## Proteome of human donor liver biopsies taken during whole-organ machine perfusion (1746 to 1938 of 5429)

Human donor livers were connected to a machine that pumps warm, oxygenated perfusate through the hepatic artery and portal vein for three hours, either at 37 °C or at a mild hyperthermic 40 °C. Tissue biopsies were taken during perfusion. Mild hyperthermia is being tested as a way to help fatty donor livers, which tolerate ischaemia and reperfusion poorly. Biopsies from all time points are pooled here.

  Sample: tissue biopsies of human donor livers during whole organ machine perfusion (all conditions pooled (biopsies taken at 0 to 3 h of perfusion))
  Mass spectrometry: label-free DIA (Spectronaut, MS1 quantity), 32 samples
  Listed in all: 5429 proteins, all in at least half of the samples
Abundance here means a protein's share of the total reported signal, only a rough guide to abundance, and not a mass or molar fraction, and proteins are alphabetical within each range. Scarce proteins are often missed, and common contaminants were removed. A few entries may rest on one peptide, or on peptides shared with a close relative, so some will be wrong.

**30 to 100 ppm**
  ABCC2 – ATP-binding cassette sub-family C member 2
  ACACA – Acetyl-CoA carboxylase 1
  ACAD8 – Isobutyryl-CoA dehydrogenase, mitochondrial
  ACSF3 – Malonate--CoA ligase ACSF3, mitochondrial
  ACYP2 – Acylphosphatase-2
  ADD3 – Gamma-adducin
  ADPGK – ADP-dependent glucokinase
  AFDN – Afadin
  AHSA1 – Activator of 90 kDa heat shock protein ATPase homolog 1
  ALPL – Alkaline phosphatase, tissue-nonspecific isozyme
  ANP32A – Acidic leucine-rich nuclear phosphoprotein 32 family member A
  APOD – Apolipoprotein D
  APPL1 – DCC-interacting protein 13-alpha
  ARFGAP3 – ADP-ribosylation factor GTPase-activating protein 3
  BPGM – Bisphosphoglycerate mutase
  C19orf12 – Protein C19orf12
  C1QBP – Complement component 1 Q subcomponent-binding protein, mitochondrial
  C1S – Complement C1s subcomponent
  C5 – Complement C5
  CA5A – Carbonic anhydrase 5A, mitochondrial
  CACYBP – Calcyclin-binding protein
  CAMK2B – Calcium/calmodulin-dependent protein kinase type II subunit beta
  CAMTA1 – Calmodulin-binding transcription activator 1
  CD302 – CD302 antigen
  CD68 – Macrosialin
  CDH1 – Cadherin-1
  CELSR3 – Cadherin EGF LAG seven-pass G-type receptor 3
  CFHR2 – Complement factor H-related protein 2
  CFI – Complement factor I
  CLEC4G – C-type lectin domain family 4 member G
  CLU – Clusterin
  CLUH – Clustered mitochondria protein homolog
  COPS2 – COP9 signalosome complex subunit 2
  COQ5 – 2-methoxy-6-polyprenyl-1,4-benzoquinol methylase, mitochondrial
  COX20 – Cytochrome c oxidase assembly protein COX20, mitochondrial
  CPQ – Carboxypeptidase Q
  CPVL – Probable serine carboxypeptidase CPVL
  CTSA – Lysosomal protective protein
  CTSG – Cathepsin G
  DBNL – Drebrin-like protein
  DHRS3 – Short-chain dehydrogenase/reductase 3
  DHX15 – ATP-dependent RNA helicase DHX15
  DLG1 – Disks large homolog 1
  DMAC2L – ATP synthase subunit s, mitochondrial
  DNAJC25 – DnaJ homolog subfamily C member 25
  DPM3 – Dolichol-phosphate mannosyltransferase subunit 3
  DPP4 – Dipeptidyl peptidase 4
  DPYSL3 – Dihydropyrimidinase-related protein 3
  DSP – Desmoplakin
  EEA1 – Early endosome antigen 1
  EGLN1 – Egl nine homolog 1
  EIF1AX – Eukaryotic translation initiation factor 1A, X-chromosomal
  EIF4B – Eukaryotic translation initiation factor 4B
  EIF4G2 – Eukaryotic translation initiation factor 4 gamma 2
  ENOPH1 – Enolase-phosphatase E1
  ENOSF1 – Mitochondrial enolase superfamily member 1
  ENTPD8 – Ectonucleoside triphosphate diphosphohydrolase 8
  EPHB2/EPHA7 – Ephrin type-B receptor 2
  EPS8L2 – Epidermal growth factor receptor kinase substrate 8-like protein 2
  F9 – Coagulation factor IX
  FAM114A1 – Protein NOXP20
  FARSA – Phenylalanine--tRNA ligase alpha subunit
  FDFT1 – Squalene synthase
  FGL1 – Fibrinogen-like protein 1
  FNDC3A – Fibronectin type-III domain-containing protein 3A
  FNTA – Protein farnesyltransferase/geranylgeranyltransferase type-1 subunit alpha
  FUNDC2 – FUN14 domain-containing protein 2
  GNAI3 – Guanine nucleotide-binding protein G(i) subunit alpha-3
  GOLGA2 – Golgin subfamily A member 2
  GPAM – Glycerol-3-phosphate acyltransferase 1, mitochondrial
  GSTM5 – Glutathione S-transferase Mu 5
  HDAC2 – Histone deacetylase 2
  HINT1 – Adenosine 5'-monophosphoramidase HINT1
  HLA-DRB1 – HLA class II histocompatibility antigen, DRB1 beta chain
  HMGB2 – High mobility group protein B2
  IDH3G – Isocitrate dehydrogenase [NAD] subunit gamma, mitochondrial
  IFITM3 – Interferon-induced transmembrane protein 3
  IPO9 – Importin-9
  ITGAV – Integrin alpha-V
  ITIH1 – Inter-alpha-trypsin inhibitor heavy chain H1
  KALRN – Kalirin
  KPNA3 – Importin subunit alpha-4
  KYAT3 – Kynurenine--oxoglutarate transaminase 3
  LAMTOR3 – Ragulator complex protein LAMTOR3
  LARS1 – Leucine--tRNA ligase, cytoplasmic
  LETM1 – Mitochondrial proton/calcium exchanger protein
  LHPP – Phospholysine phosphohistidine inorganic pyrophosphate phosphatase
  LMAN2L – VIP36-like protein
  LRG1 – Leucine-rich alpha-2-glycoprotein
  LRRC47 – Leucine-rich repeat-containing protein 47
  LSM4 – U6 snRNA-associated Sm-like protein LSm4
  LYVE1 – Lymphatic vessel endothelial hyaluronic acid receptor 1
  MARCHF5 – E3 ubiquitin-protein ligase MARCHF5
  MFN2 – Mitofusin-2
  MIA3 – Transport and Golgi organization protein 1 homolog
  MICOS10 – MICOS complex subunit MIC10
  MIF – Macrophage migration inhibitory factor
  MRGPRG-AS1 – Putative uncharacterized protein MRGPRG-AS1
  MRPS34 – Small ribosomal subunit protein mS34
  MSMO1 – Methylsterol monooxygenase 1
  MTUS1 – Microtubule-associated tumor suppressor 1
  MYL6 – Myosin light polypeptide 6
  MYL9 – Myosin regulatory light polypeptide 9
  MYO18A – Unconventional myosin-XVIIIa
  NDST1 – Bifunctional heparan sulfate N-deacetylase/N-sulfotransferase 1
  NEDD8 – Ubiquitin-like protein NEDD8
  NHLRC1 – E3 ubiquitin-protein ligase NHLRC1
  NME3 – Nucleoside diphosphate kinase 3
  NPTN – Neuroplastin
  NT5DC1 – 5'-nucleotidase domain-containing protein 1
  NT5E – 5'-nucleotidase
  OGA – Protein O-GlcNAcase
  OSTC – Oligosaccharyltransferase complex subunit OSTC
  PAM16 – Mitochondrial import inner membrane translocase subunit TIM16
  PARVA – Alpha-parvin
  PCDH1 – Protocadherin-1
  PCMT1 – Protein-L-isoaspartate(D-aspartate) O-methyltransferase
  PCNA – Proliferating cell nuclear antigen
  PDXP – Chronophin
  PFN2 – Profilin-2
  PICALM – Phosphatidylinositol-binding clathrin assembly protein
  PLD3 – 5'-3' exonuclease PLD3
  PLIN3 – Perilipin-3
  PLS1 – Plastin-1
  PPL – Periplakin
  PREB – Guanine nucleotide-exchange factor SEC12
  PRPF40A – Pre-mRNA-processing factor 40 homolog A
  PRPH – Peripherin
  PSMB9 – Proteasome subunit beta type-9
  PSMD6 – 26S proteasome non-ATPase regulatory subunit 6
  PTGR2 – Prostaglandin reductase 2
  PTGR3 – Prostaglandin reductase 3
  PUF60 – Poly(U)-binding-splicing factor PUF60
  RAB11B – Ras-related protein Rab-11B
  RAD23B – UV excision repair protein RAD23 homolog B
  RAP1GAP – Rap1 GTPase-activating protein 1
  RBBP7 – Histone-binding protein RBBP7
  RBM47 – RNA-binding protein 47
  RBP7 – Retinoid-binding protein 7
  RHOT2 – Mitochondrial Rho GTPase 2
  RINT1 – RAD50-interacting protein 1
  RMDN1 – Regulator of microtubule dynamics protein 1
  RMND1 – Required for meiotic nuclear division protein 1 homolog
  ROMO1 – Reactive oxygen species modulator 1
  RPA2 – Replication protein A 32 kDa subunit
  RPS27 – Small ribosomal subunit protein eS27
  RRAS2 – Ras-related protein R-Ras2
  RTCA – RNA 3'-terminal phosphate cyclase
  S100A13 – Protein S100-A13
  SAFB – Scaffold attachment factor B1
  SARS2 – Serine--tRNA ligase, mitochondrial
  SCAMP2 – Secretory carrier-associated membrane protein 2
  SCYL1 – N-terminal kinase-like protein
  SEC23IP – SEC23-interacting protein
  SEC24B – Protein transport protein Sec24B
  SEC62 – Translocation protein SEC62
  SELENOO – Protein adenylyltransferase SelO, mitochondrial
  SEPSECS – O-phosphoseryl-tRNA(Sec) selenium transferase
  SERPINB9 – Serpin B9
  SERPINC1 – Antithrombin-III
  SF3B6 – Splicing factor 3B subunit 6
  SFXN5 – Sideroflexin-5
  SLC25A22 – Mitochondrial glutamate carrier 1
  SLC30A1 – Proton-coupled zinc antiporter SLC30A1
  SLC30A7 – Zinc transporter 7
  SLC31A1 – High affinity copper uptake protein 1
  SLC38A4 – Sodium-coupled neutral amino acid transporter 4
  SLC43A3 – Equilibrative nucleobase transporter 1
  SLCO1B1 – Solute carrier organic anion transporter family member 1B1
  SNRNP70 – U1 small nuclear ribonucleoprotein 70 kDa
  SNX12 – Sorting nexin-12
  SNX6 – Sorting nexin-6
  STX12 – Syntaxin-12
  STX8 – Syntaxin-8
  SYNGR2 – Synaptogyrin-2
  SYNJ2BP – Synaptojanin-2-binding protein
  TIMM50 – Mitochondrial import inner membrane translocase subunit TIM50
  TIMP1 – Metalloproteinase inhibitor 1
  TMEM11 – Transmembrane protein 11, mitochondrial
  TMEM256 – Transmembrane protein 256
  TNS1 – Tensin-1
  TPM3 – Tropomyosin alpha-3 chain
  TPSB2/TPSAB1 – Tryptase beta-2
  TRIM28 – Transcription intermediary factor 1-beta
  TSPO – Translocator protein
  UBA5 – Ubiquitin-like modifier-activating enzyme 5
  UFD1 – Ubiquitin recognition factor in ER-associated degradation protein 1
  UGT1A8 – UDP-glucuronosyltransferase 1A8
  VPS33B – Vacuolar protein sorting-associated protein 33B
  WASH3P/WASH2P – Putative WAS protein family homolog 3
  XPNPEP1 – Xaa-Pro aminopeptidase 1
  YBX1 – Y-box-binding protein 1
  ZMPSTE24 – CAAX prenyl protease 1 homolog